## Akkermansia muciniphila exo-alpha-sialidase (Amuc_0625) [B2UPI5]

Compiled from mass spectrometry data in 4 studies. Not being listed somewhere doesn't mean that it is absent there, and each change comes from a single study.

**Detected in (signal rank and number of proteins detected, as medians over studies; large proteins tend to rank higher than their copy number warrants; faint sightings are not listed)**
- cultured cells [rank 360 of 1100 (2 studies, 300 to 420)]
- feces (Mus musculus with Bacteroides caecimuris with Akkermansia muciniphila) [rank 1600 of 3900 (1 study)]

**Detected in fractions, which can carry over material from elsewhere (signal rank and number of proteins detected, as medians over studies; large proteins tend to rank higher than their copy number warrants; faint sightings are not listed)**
- cultured cells, EV-free supernatant [rank 280 of 1000 (1 study)]

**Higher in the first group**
- added Akkermansia muciniphila vs Bacteroides caecimuris alone, in control mice [feces of gnotobiotic mice colonized with Bacteroides caecimuris]: quantified only in wild type, +Akkermansia (n=6)

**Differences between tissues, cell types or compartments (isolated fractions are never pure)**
- extracellular vesicles vs EV-free supernatant [secreted fractions of Akkermansia muciniphila culture medium]: 3.2× lower (n=3)